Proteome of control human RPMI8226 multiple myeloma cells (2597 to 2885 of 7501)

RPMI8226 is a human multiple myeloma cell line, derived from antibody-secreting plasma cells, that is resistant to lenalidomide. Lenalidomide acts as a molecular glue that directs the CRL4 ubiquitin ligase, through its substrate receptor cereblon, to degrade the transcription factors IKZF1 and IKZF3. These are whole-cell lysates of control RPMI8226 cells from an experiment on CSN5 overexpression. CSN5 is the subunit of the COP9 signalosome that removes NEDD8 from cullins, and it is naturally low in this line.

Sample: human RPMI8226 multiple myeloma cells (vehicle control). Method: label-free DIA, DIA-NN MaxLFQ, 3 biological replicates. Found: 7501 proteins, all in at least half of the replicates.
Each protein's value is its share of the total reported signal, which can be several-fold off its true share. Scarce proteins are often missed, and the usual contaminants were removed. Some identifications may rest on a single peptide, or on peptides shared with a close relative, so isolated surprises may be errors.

gene_name	protein	abundance (ppm)
PAPOLA	Poly(A) polymerase alpha	41
TRIP10	Cdc42-interacting protein 4	40
PPAN	Suppressor of SWI4 1 homolog	40
RAPGEF1	Rap guanine nucleotide exchange factor 1	40
KIF22	Kinesin-like protein KIF22	40
RTCA	RNA 3'-terminal phosphate cyclase	40
RAB1A	Ras-related protein Rab-1A	40
FAR1	Fatty acyl-CoA reductase 1	40
BRD4	Bromodomain-containing protein 4	40
ACSS2	Acetyl-coenzyme A synthetase, cytoplasmic	40
FNDC3A	Fibronectin type-III domain-containing protein 3A	40
DENND4A	C-myc promoter-binding protein	40
MIER1	Mesoderm induction early response protein 1	40
PM20D2	Xaa-Arg dipeptidase	40
MRPL48	Large ribosomal subunit protein mL48	40
CLPB	Mitochondrial disaggregase	40
RBM5	RNA-binding protein 5	40
MRPS11	Small ribosomal subunit protein uS11m	40
ARFIP1	Arfaptin-1	40
STK10	Serine/threonine-protein kinase 10	40
PDS5B	Sister chromatid cohesion protein PDS5 homolog B	40
IRF2BP1	Interferon regulatory factor 2-binding protein 1	40
MIA3	Transport and Golgi organization protein 1 homolog	40
PTCD1	Pentatricopeptide repeat-containing protein 1, mitochondrial	40
RARS2	Probable arginine--tRNA ligase, mitochondrial	40
SCRN2	Secernin-2	40
LZIC	Protein LZIC	40
NOL11	Nucleolar protein 11	40
POLR1F	DNA-directed RNA polymerase I subunit RPA43	40
OAT	Ornithine aminotransferase, mitochondrial	40
AP1S1	AP-1 complex subunit sigma-1A	40
GPD1L	Glycerol-3-phosphate dehydrogenase 1-like protein	40
BCAS2	Pre-mRNA-splicing factor SPF27	40
WDR70	WD repeat-containing protein 70	40
MECR	Enoyl-[acyl-carrier-protein] reductase, mitochondrial	40
RPS6KA1	Ribosomal protein S6 kinase alpha-1	40
CD28	T-cell-specific surface glycoprotein CD28	40
VAPB	Vesicle-associated membrane protein-associated protein B/C	40
DHX16	Pre-mRNA-splicing factor ATP-dependent RNA helicase DHX16	40
COMMD2	COMM domain-containing protein 2	40
MRPS21	Small ribosomal subunit protein bS21m	40
NOSIP	Nitric oxide synthase-interacting protein	40
UHRF1	E3 ubiquitin-protein ligase UHRF1	40
DCUN1D1	DCN1-like protein 1	40
AMPD2	AMP deaminase 2	40
KYAT3	Kynurenine--oxoglutarate transaminase 3	40
YLPM1	YLP motif-containing protein 1	40
ITCH	E3 ubiquitin-protein ligase Itchy homolog	40
PHF10	PHD finger protein 10	39
APPL1	DCC-interacting protein 13-alpha	39
NT5DC2	5'-nucleotidase domain-containing protein 2	39
STAMBP	STAM-binding protein	39
VARS2	Valine--tRNA ligase, mitochondrial	39
SPG21	Maspardin	39
CDK9	Cyclin-dependent kinase 9	39
CUL2	Cullin-2	39
LAMTOR5	Ragulator complex protein LAMTOR5	39
COMTD1	Catechol O-methyltransferase domain-containing protein 1	39
SMIM15	Small integral membrane protein 15	39
LIN9	Protein lin-9 homolog	39
EEA1	Early endosome antigen 1	39
UTP14A	U3 small nucleolar RNA-associated protein 14 homolog A	39
EIF2AK2	Interferon-induced, double-stranded RNA-activated protein kinase	39
ZFR	Zinc finger RNA-binding protein	39
PDCL3	Phosducin-like protein 3	39
KDSR	3-ketodihydrosphingosine reductase	39
ESRP1	Epithelial splicing regulatory protein 1	39
SRPK2	SRSF protein kinase 2	39
IFITM2	Interferon-induced transmembrane protein 2	39
CHD3	Chromodomain-helicase-DNA-binding protein 3	39
PRDM10	PR domain zinc finger protein 10	39
CRBN	Protein cereblon	39
SENP7	Sentrin-specific protease 7	39
PROS1	Vitamin K-dependent protein S	39
ELP2	Elongator complex protein 2	39
STARD5	StAR-related lipid transfer protein 5	39
RAMAC	RNA guanine-N7 methyltransferase activating subunit	39
ATL2	Atlastin-2	38
DCAF13	DDB1- and CUL4-associated factor 13	38
FAM3C	Protein FAM3C	38
OTUD6B	Deubiquitinase OTUD6B	38
MVB12A	Multivesicular body subunit 12A	38
ERN1	Serine/threonine-protein kinase/endoribonuclease IRE1	38
XAB2	Pre-mRNA-splicing factor SYF1	38
XYLB	Xylulose kinase	38
TMEM131	Transmembrane protein 131	38
ST14	Suppressor of tumorigenicity 14 protein	38
EXD2	Exonuclease 3'-5' domain-containing protein 2	38
NT5C	5'(3')-deoxyribonucleotidase, cytosolic type	38
RCL1	RNA 3'-terminal phosphate cyclase-like protein	38
URB2	Unhealthy ribosome biogenesis protein 2 homolog	38
MRPL32	Large ribosomal subunit protein bL32m	38
PRRC1	Protein PRRC1	38
TMEM165	Putative divalent cation/proton antiporter TMEM165	38
SQLE	Squalene monooxygenase	38
TIMM8B	Mitochondrial import inner membrane translocase subunit Tim8 B	38
BIN2	Bridging integrator 2	38
PPCS	Phosphopantothenate--cysteine ligase	38
ATR	Serine/threonine-protein kinase ATR	38
NAGLU	Alpha-N-acetylglucosaminidase	38
MRGBP	MRG/MORF4L-binding protein	38
UBE4A	Ubiquitin conjugation factor E4 A	38
GNPAT	Dihydroxyacetone phosphate acyltransferase	38
TXLNG	Gamma-taxilin	38
ANAPC7	Anaphase-promoting complex subunit 7	38
CLIP1	CAP-Gly domain-containing linker protein 1	38
LRSAM1	E3 ubiquitin-protein ligase LRSAM1	38
MAPK6	Mitogen-activated protein kinase 6	38
POLR1E	DNA-directed RNA polymerase I subunit RPA49	38
EPS15L1	Epidermal growth factor receptor substrate 15-like 1	38
KIFC1	Kinesin-like protein KIFC1	38
RABGAP1L	Rab GTPase-activating protein 1-like	38
SH3GL1	Endophilin-A2	38
TRAM1	Translocating chain-associated membrane protein 1	38
MRPS6	Small ribosomal subunit protein bS6m	38
RNF113A	E3 ubiquitin-protein ligase RNF113A	38
ORC4	Origin recognition complex subunit 4	38
CRELD2	Protein disulfide isomerase CRELD2	38
DECR2	Peroxisomal 2,4-dienoyl-CoA reductase [(3E)-enoyl-CoA-producing]	38
MEMO1	Protein MEMO1	38
NSA2	Ribosome biogenesis protein NSA2 homolog	38
VPS13C	Intermembrane lipid transfer protein VPS13C	38
SNX15	Sorting nexin-15	37
THNSL1	Threonine synthase-like 1	37
ABT1	Activator of basal transcription 1	37
XPO7	Exportin-7	37
CDK5RAP3	CDK5 regulatory subunit-associated protein 3	37
CMTR1	Cap-specific mRNA (nucleoside-2'-O-)-methyltransferase 1	37
UBA6	Ubiquitin-like modifier-activating enzyme 6	37
NTHL1	Endonuclease III-like protein 1	37
BAK1	Bcl-2 homologous antagonist/killer	37
ELP3	Elongator complex protein 3	37
CPPED1	Serine/threonine-protein phosphatase CPPED1	37
BRI3BP	BRI3-binding protein	37
SEC24A	Protein transport protein Sec24A	37
GNPNAT1	Glucosamine 6-phosphate N-acetyltransferase	37
SDC1	Syndecan-1	37
MOB4	MOB-like protein phocein	37
THUMPD3	tRNA (guanine(6)-N(2))-methyltransferase THUMP3	37
LUC7L	Putative RNA-binding protein Luc7-like 1	37
COQ4	Ubiquinone biosynthesis protein COQ4 homolog, mitochondrial	37
MTFP1	Mitochondrial fission process protein 1	37
PRPSAP1	Phosphoribosyl pyrophosphate synthase-associated protein 1	37
NPLOC4	Nuclear protein localization protein 4 homolog	37
GABPA	GA-binding protein alpha chain	37
STX5	Syntaxin-5	37
DBNL	Drebrin-like protein	37
AP2S1	AP-2 complex subunit sigma	37
RRP7A	Ribosomal RNA-processing protein 7 homolog A	37
MAD2L1	Mitotic spindle assembly checkpoint protein MAD2A	37
TXNDC15	Thioredoxin domain-containing protein 15	37
TAPBPL	Tapasin-related protein	37
WDR26	WD repeat-containing protein 26	37
MPDU1	Mannose-P-dolichol utilization defect 1 protein	37
AGPAT5	1-acyl-sn-glycerol-3-phosphate acyltransferase epsilon	37
AUH	Methylglutaconyl-CoA hydratase, mitochondrial	37
ABHD12	Lysophosphatidylserine lipase ABHD12	37
SEC23IP	SEC23-interacting protein	37
CHMP4A	Charged multivesicular body protein 4a	37
ARID1A	AT-rich interactive domain-containing protein 1A	37
HBS1L	HBS1-like protein	37
TOP3A	DNA topoisomerase 3-alpha	37
UIMC1	BRCA1-A complex subunit RAP80	37
DUSP12	Dual specificity protein phosphatase 12	37
DIS3	Exosome complex exonuclease RRP44	37
SLC30A7	Zinc transporter 7	37
EXOSC5	Exosome complex component RRP46	37
GBA1	Lysosomal acid glucosylceramidase	37
RPAP3	RNA polymerase II-associated protein 3	37
KTN1	Kinectin	36
PUM2	Pumilio homolog 2	36
GLT8D1	Glycosyltransferase 8 domain-containing protein 1	36
UBE2D1	Ubiquitin-conjugating enzyme E2 D1	36
DHRS4	Dehydrogenase/reductase SDR family member 4	36
HSD17B12	Very-long-chain 3-oxoacyl-CoA reductase	36
IMPA1	Inositol monophosphatase 1	36
FAM114A2	Protein FAM114A2	36
SLC30A5	Proton-coupled zinc antiporter SLC30A5	36
WDR46	WD repeat-containing protein 46	36
POLR2G	DNA-directed RNA polymerase II subunit RPB7	36
STAM	Signal transducing adapter molecule 1	36
CDC27	Cell division cycle protein 27 homolog	36
SCAMP4	Secretory carrier-associated membrane protein 4	36
EIPR1	EARP and GARP complex-interacting protein 1	36
MRPS5	Small ribosomal subunit protein uS5m	36
TYMS	Thymidylate synthase	36
GATAD2A	Transcriptional repressor p66-alpha	36
SLC16A3	Monocarboxylate transporter 4	36
ILVBL	2-hydroxyacyl-CoA lyase 2	36
UBIAD1	UbiA prenyltransferase domain-containing protein 1	36
PDHX	Pyruvate dehydrogenase protein X component, mitochondrial	36
SSNA1	Microtubule nucleation factor SSNA1	36
MEF2D	Myocyte-specific enhancer factor 2D	36
POR	NADPH--cytochrome P450 reductase	36
VWA8	von Willebrand factor A domain-containing protein 8	36
STAT2	Signal transducer and activator of transcription 2	36
OAS2	2'-5'-oligoadenylate synthase 2	36
MRPS35	Small ribosomal subunit protein mS35	36
TBC1D9B	TBC1 domain family member 9B	36
EML3	Echinoderm microtubule-associated protein-like 3	36
KIF2C	Kinesin-like protein KIF2C	36
MRPS14	Small ribosomal subunit protein uS14m	36
ARL2	ADP-ribosylation factor-like protein 2	36
NAA25	N-alpha-acetyltransferase 25, NatB auxiliary subunit	36
GTF3C2	General transcription factor 3C polypeptide 2	36
RAP1GDS1	Rap1 GTPase-GDP dissociation stimulator 1	36
PTBP3	Polypyrimidine tract-binding protein 3	35
POP7	Ribonuclease P protein subunit p20	35
LINC00032		35
MRPL28	Large ribosomal subunit protein bL28m	35
LAIR1	Leukocyte-associated immunoglobulin-like receptor 1	35
COA4	Cytochrome c oxidase assembly factor 4 homolog, mitochondrial	35
QRICH1	Transcriptional regulator QRICH1	35
MAP1S	Microtubule-associated protein 1S	35
MYO1F	Unconventional myosin-If	35
AATF	Protein AATF	35
TSTD1	Thiosulfate:glutathione sulfurtransferase	35
DHODH	Dihydroorotate dehydrogenase (quinone), mitochondrial	35
CEP97	Centrosomal protein of 97 kDa	35
NMNAT1	Nicotinamide/nicotinic acid mononucleotide adenylyltransferase 1	35
SYVN1	E3 ubiquitin-protein ligase synoviolin	35
PRKRA	Interferon-inducible double-stranded RNA-dependent protein kinase activator A	35
DERPC	Decreased expression in renal and prostate cancer protein	35
RAD50	DNA repair protein RAD50	35
RRAGC	Ras-related GTP-binding protein C	35
PEX19	Peroxisomal biogenesis factor 19	35
NME3	Nucleoside diphosphate kinase 3	35
ALDH1L1	Cytosolic 10-formyltetrahydrofolate dehydrogenase	35
BCCIP	BRCA2 and CDKN1A-interacting protein	35
ERAL1	GTPase Era, mitochondrial	35
DHX38	Pre-mRNA-splicing factor ATP-dependent RNA helicase PRP16	35
PTPN2	Tyrosine-protein phosphatase non-receptor type 2	35
CDC123	Translation initiation factor eIF2 assembly protein	35
TMEM41A	Transmembrane protein 41A	35
SMG1	Serine/threonine-protein kinase SMG1	35
CHID1	Chitinase domain-containing protein 1	35
STX12	Syntaxin-12	35
GSKIP	GSK3B-interacting protein	35
TRIAP1	TP53-regulated inhibitor of apoptosis 1	35
SLC25A13	Electrogenic aspartate/glutamate antiporter SLC25A13, mitochondrial	35
BCKDHA	2-oxoisovalerate dehydrogenase subunit alpha, mitochondrial	35
EEFSEC	Selenocysteine-specific elongation factor	35
QPCTL	Glutaminyl-peptide cyclotransferase-like protein	35
CPOX	Oxygen-dependent coproporphyrinogen-III oxidase, mitochondrial	35
ATP6V1C1	V-type proton ATPase subunit C 1	35
UBE2S	Ubiquitin-conjugating enzyme E2 S	35
HAGH	Hydroxyacylglutathione hydrolase, mitochondrial	35
ACO1	Cytoplasmic aconitate hydratase	35
PPP1R12A	Protein phosphatase 1 regulatory subunit 12A	35
FUNDC2	FUN14 domain-containing protein 2	34
MNAT1	CDK-activating kinase assembly factor MAT1	34
PPP3R1	Calcineurin subunit B type 1	34
MTO1	5-taurinomethyluridine-[tRNA] synthase subunit MTO1, mitochondrial	34
LLPH	Protein LLP homolog	34
MRM1	rRNA methyltransferase 1, mitochondrial	34
CHLSN	Protein cholesin	34
FXN	Frataxin, mitochondrial	34
CCDC51	Mitochondrial potassium channel	34
NUP85	Nuclear pore complex protein Nup85	34
SMARCD1	SWI/SNF-related matrix-associated actin-dependent regulator of chromatin subfamily D member 1	34
ZC3H14	Zinc finger CCCH domain-containing protein 14	34
SPAG9	C-Jun-amino-terminal kinase-interacting protein 4	34
DLGAP4	Disks large-associated protein 4	34
RABL6	Rab-like protein 6	34
SBNO1	Protein strawberry notch homolog 1	34
FECH	Ferrochelatase, mitochondrial	34
IVD	Isovaleryl-CoA dehydrogenase, mitochondrial	34
NOC4L	Nucleolar complex protein 4 homolog	34
TIMM21	Mitochondrial import inner membrane translocase subunit Tim21	34
IRF5	Interferon regulatory factor 5	34
MRPL14	Large ribosomal subunit protein uL14m	34
MAPK1	Mitogen-activated protein kinase 1	34
SLC4A1AP	Kanadaptin	34
UFSP2	Ufm1-specific protease 2	34
ZC3H4	Zinc finger CCCH domain-containing protein 4	34
RP2	Protein XRP2	34
PSENEN	Gamma-secretase subunit PEN-2	34
UFD1	Ubiquitin recognition factor in ER-associated degradation protein 1	34
ESYT2	Extended synaptotagmin-2	34
XPO4	Exportin-4	34
KGD4	Alpha-ketoglutarate dehydrogenase component 4	34
NCF4	Neutrophil cytosol factor 4	34
RABEPK	Rab9 effector protein with kelch motifs	34
CTSZ	Cathepsin Z	34
ALDH1B1	Aldehyde dehydrogenase X, mitochondrial	34
FN3KRP	Ketosamine-3-kinase	34
MIA2	Melanoma inhibitory activity protein 2	34
RPS27L	Ribosomal protein eS27-like	34
GK	Glycerol kinase	34